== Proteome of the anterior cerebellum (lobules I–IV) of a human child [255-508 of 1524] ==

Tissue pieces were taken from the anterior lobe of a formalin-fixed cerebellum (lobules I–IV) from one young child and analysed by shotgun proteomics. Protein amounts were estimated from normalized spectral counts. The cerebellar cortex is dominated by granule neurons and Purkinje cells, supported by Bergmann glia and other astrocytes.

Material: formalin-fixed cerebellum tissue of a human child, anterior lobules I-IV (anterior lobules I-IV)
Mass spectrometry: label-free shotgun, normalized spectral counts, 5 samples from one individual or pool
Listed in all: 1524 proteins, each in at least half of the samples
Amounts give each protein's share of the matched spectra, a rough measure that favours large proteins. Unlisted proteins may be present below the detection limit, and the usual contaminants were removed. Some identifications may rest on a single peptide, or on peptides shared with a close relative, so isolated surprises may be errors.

255. CANX [970 ppm]
256. CAMK2B [970 ppm]
257. ATP6V1D [970 ppm]
258. CHL1 [970 ppm]
259. COL1A2 [960 ppm]
260. MACROH2A1 [960 ppm]
261. VSNL1 [950 ppm]
262. HSPE1 [950 ppm]
263. SLC1A3 [950 ppm]
264. KCTD12 [950 ppm]
265. PPIA [950 ppm]
266. HSPD1 [950 ppm]
267. HNRNPU [950 ppm]
268. ORM2 [950 ppm]
269. UBE2N [950 ppm]
270. SYN2 [950 ppm]
271. PSMA7 [950 ppm]
272. FAT2 [940 ppm]
273. VDAC2 [930 ppm]
274. ATP5F1C [910 ppm]
275. HNRNPA2B1 [910 ppm]
276. NME1-NME2 [910 ppm]
277. GNB1 [900 ppm]
278. GNAI1 [900 ppm]
279. CNTNAP1 [900 ppm]
280. RAB6B [900 ppm, seen in 4 of 5]
281. QDPR [890 ppm]
282. OPCML [890 ppm]
283. NEFH [880 ppm]
284. STMN1 [870 ppm]
285. UQCRB [870 ppm]
286. ARF3 [870 ppm]
287. CACNA2D1 [870 ppm]
288. AMPH [870 ppm]
289. ST13 [870 ppm]
290. CLU [870 ppm]
291. ILF2 [870 ppm]
292. PSIP1 [860 ppm]
293. EIF5A [860 ppm]
294. PRDX5 [860 ppm]
295. SLC25A12 [860 ppm]
296. APEX1 [860 ppm]
297. H1-10 [860 ppm]
298. PPP2R1A [850 ppm]
299. CCT6A [850 ppm]
300. SV2A [840 ppm]
301. CYFIP1 [840 ppm]
302. FGA [830 ppm]
303. CAPZB [830 ppm]
304. BSG [830 ppm]
305. CASK [830 ppm]
306. CBR1 [830 ppm]
307. BIN1 [830 ppm]
308. PTMS [830 ppm]
309. AP2M1 [830 ppm]
310. PRKCSH [830 ppm]
311. HNRNPC [830 ppm]
312. LMNA [830 ppm]
313. SLC25A3 [820 ppm]
314. TAGLN3 [820 ppm]
315. ALDH5A1 [820 ppm]
316. PFN1 [820 ppm]
317. PDIA6 [810 ppm]
318. HSPB1 [810 ppm]
319. CCT2 [800 ppm]
320. ATP2A2 [800 ppm]
321. DPP6 [800 ppm]
322. GSTM5 [800 ppm]
323. FTH1 [800 ppm]
324. NCDN [800 ppm]
325. SNCG [800 ppm]
326. CAMK2A [800 ppm]
327. DCXR [800 ppm]
328. CRYAB [790 ppm]
329. ALDH7A1 [790 ppm]
330. PCLO [790 ppm]
331. ACTN4 [790 ppm]
332. ADD1 [790 ppm]
333. HP1BP3 [780 ppm]
334. ATP6V0D1 [780 ppm]
335. IGHG2 [780 ppm]
336. IGSF21 [780 ppm]
337. SEPTIN4 [780 ppm]
338. EEF1G [760 ppm]
339. RAB11B [760 ppm]
340. PPM1H [760 ppm]
341. COL1A1 [760 ppm]
342. CCT3 [750 ppm]
343. CS [750 ppm]
344. INPP5A [750 ppm]
345. DLG2 [750 ppm]
346. ACTR2 [740 ppm]
347. PCMT1 [740 ppm]
348. NRXN2 [740 ppm]
349. SELENBP1 [740 ppm]
350. RIMS1 [740 ppm]
351. SUB1 [740 ppm]
352. CNTN2 [740 ppm]
353. SYT2 [740 ppm]
354. NEGR1 [740 ppm]
355. CCAR2 [740 ppm]
356. FCGBP [740 ppm]
357. NRXN1 [740 ppm]
358. DARS1 [740 ppm]
359. RALB [740 ppm]
360. TCP1 [730 ppm]
361. CAT [720 ppm]
362. FLNA [720 ppm]
363. SLC4A4 [720 ppm]
364. MYL12A [720 ppm]
365. AKR1B1 [720 ppm]
366. FABP7 [710 ppm]
367. SEPTIN8 [710 ppm]
368. PTGDS [710 ppm]
369. LMNB1 [700 ppm]
370. SIRPB1 [700 ppm]
371. ARF5 [700 ppm]
372. SEPTIN9 [700 ppm]
373. SEPTIN11 [700 ppm]
374. PFN2 [700 ppm]
375. RAB1B [700 ppm]
376. CORO1A [700 ppm]
377. PFKM [700 ppm]
378. PNP [700 ppm]
379. RALA [700 ppm]
380. CA4 [700 ppm]
381. RO60 [700 ppm]
382. SCARB2 [700 ppm]
383. TPPP [700 ppm]
384. GNAI2 [700 ppm]
385. EPPK1 [680 ppm]
386. LTA4H [680 ppm]
387. HOMER3 [680 ppm]
388. ATP1B2 [670 ppm]
389. CISD1 [670 ppm]
390. VAPB [670 ppm]
391. PPP1R7 [660 ppm]
392. SPTB [660 ppm]
393. TMOD2 [660 ppm]
394. NUCKS1 [660 ppm]
395. RAB7A [660 ppm]
396. ATP5ME [660 ppm]
397. PHB2 [660 ppm]
398. BTBD17 [660 ppm]
399. VCL [660 ppm]
400. GPHN [660 ppm]
401. ATP6V1E1 [660 ppm]
402. DLST [660 ppm]
403. SFXN1 [660 ppm]
404. ITIH4 [660 ppm]
405. FGG [660 ppm]
406. PPIB [660 ppm]
407. GNA13 [650 ppm]
408. ASPSCR1 [650 ppm]
409. RBMXL1 [650 ppm]
410. SEPTIN5 [650 ppm]
411. ARG1 [650 ppm]
412. AP1B1 [640 ppm]
413. HMGB1 [640 ppm]
414. PTMA [630 ppm]
415. NEDD8 [630 ppm]
416. HPRT1 [630 ppm]
417. CAP1 [630 ppm]
418. FKBP4 [630 ppm]
419. ACLY [630 ppm]
420. EFHD2 [620 ppm]
421. TBCA [620 ppm]
422. SLC4A10 [620 ppm]
423. HDHD2 [620 ppm]
424. RPSA [620 ppm]
425. PDXP [620 ppm]
426. GLO1 [620 ppm]
427. NUDC [620 ppm]
428. LAP3 [620 ppm]
429. PSMB1 [620 ppm]
430. TLN2 [620 ppm]
431. NCAN [620 ppm]
432. H1-0 [620 ppm]
433. SERPINB6 [620 ppm]
434. SRP14 [610 ppm]
435. PSMA1 [610 ppm]
436. HNRNPA1 [610 ppm]
437. PEPD [610 ppm]
438. MYL6 [610 ppm]
439. ELOB [610 ppm]
440. DCLK1 [610 ppm]
441. ACOT7 [610 ppm]
442. TAGLN [610 ppm]
443. OGN [590 ppm]
444. SNRPF [590 ppm]
445. COTL1 [590 ppm]
446. SFN [580 ppm, seen in 3 of 5]
447. SH3GL1 [580 ppm]
448. SLC1A6 [580 ppm]
449. DLG1 [580 ppm]
450. DNPH1 [580 ppm]
451. ORM1 [580 ppm]
452. AP3B2 [580 ppm]
453. HSD17B10 [580 ppm]
454. MAPK3 [580 ppm]
455. SLC25A22 [580 ppm]
456. IGKC [580 ppm]
457. PSMB5 [580 ppm]
458. HSD17B4 [580 ppm]
459. SYNPR [580 ppm]
460. CPE [580 ppm]
461. ATP2A3 [580 ppm]
462. DPYSL5 [580 ppm]
463. GGH [580 ppm]
464. AHCYL1 [580 ppm]
465. PKP1 [580 ppm]
466. LIN7A [580 ppm]
467. ATP1B1 [570 ppm]
468. CHGB [570 ppm]
469. CDC42EP4 [570 ppm]
470. CORO1B [550 ppm]
471. PAFAH1B1 [550 ppm]
472. SOD1 [550 ppm]
473. CYCS [550 ppm]
474. PHGDH [540 ppm]
475. NSF [540 ppm]
476. VAMP2 [540 ppm]
477. NDUFA2 [540 ppm]
478. RAB14 [540 ppm]
479. GSTM3 [540 ppm]
480. TXN [540 ppm]
481. ANXA1 [540 ppm]
482. AMER2 [540 ppm]
483. TTYH1 [540 ppm]
484. RAC1 [540 ppm]
485. HEPACAM [540 ppm]
486. GRIA1 [540 ppm]
487. MBLAC2 [540 ppm]
488. SERPING1 [530 ppm]
489. KRAS [530 ppm]
490. HEBP1 [530 ppm]
491. PSMD2 [530 ppm]
492. CBLN3 [530 ppm]
493. NAPG [530 ppm]
494. CNP [530 ppm]
495. TPD52L2 [530 ppm]
496. SLC4A1 [530 ppm, seen in 4 of 5]
497. EIF4A2 [530 ppm]
498. YARS1 [530 ppm]
499. ALAD [510 ppm]
500. HMGN1 [510 ppm]
501. TKFC [510 ppm]
502. ARPC4 [510 ppm]
503. OMG [510 ppm]
504. PSMA3 [510 ppm]
505. GLOD4 [510 ppm]
506. SOGA3 [510 ppm]
507. GNAZ [500 ppm]
508. TSN [500 ppm]